# CTHT_0043630 (Putative chaperone binding protein) in Chaetomium thermophilum

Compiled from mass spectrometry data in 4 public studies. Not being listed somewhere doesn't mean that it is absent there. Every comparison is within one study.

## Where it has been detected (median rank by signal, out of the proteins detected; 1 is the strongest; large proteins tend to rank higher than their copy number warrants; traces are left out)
mycelium; #240 of 3700 (1 study)
cultured cells; #310 of 5000 (1 study)

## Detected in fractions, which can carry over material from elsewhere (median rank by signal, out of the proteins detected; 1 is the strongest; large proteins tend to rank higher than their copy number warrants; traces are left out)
cultured cells, high-molecular-weight SEC fractions; #700 of 3000 (1 study)

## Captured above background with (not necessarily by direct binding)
SND3-TwinStrep/CCDC47-FLAG pull-down vs wild-type control pull-down, both in the ribosome-pellet fraction, in ribosome-pellet fraction of anti-FLAG pull-downs from Chaetomium thermophilum membranes: quantified only in SND3/CCDC47 pellet (n=4)